Trypanosoma brucei Tb927.1.750, Metal-binding domain-containing protein

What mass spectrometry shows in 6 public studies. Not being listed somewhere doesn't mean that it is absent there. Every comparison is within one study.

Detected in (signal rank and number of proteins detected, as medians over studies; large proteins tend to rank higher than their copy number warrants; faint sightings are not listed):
- cultured cells	#1300 of 3600 (3 studies, 740 to 2200)
- bloodstream-form parasites (Trypanosoma brucei brucei with Mus musculus)	#2000 of 5300 (1 study)
- bloodstream form	#2000 of 3900 (1 study)

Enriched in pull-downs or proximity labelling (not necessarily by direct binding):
- immunoprecipitates from bloodstream-form Trypanosoma brucei Lister 427 cells expressing FLAG-HA-HA-tagged TERT | anti-TERT pull-down vs IgG control | quantified only in anti-TERT IP (n=3)
- streptavidin pull-downs from Trypanosoma brucei bloodstream forms | CARP3-BirA* proximity labelling vs control | quantified only in CARP3-BirA* (n=3)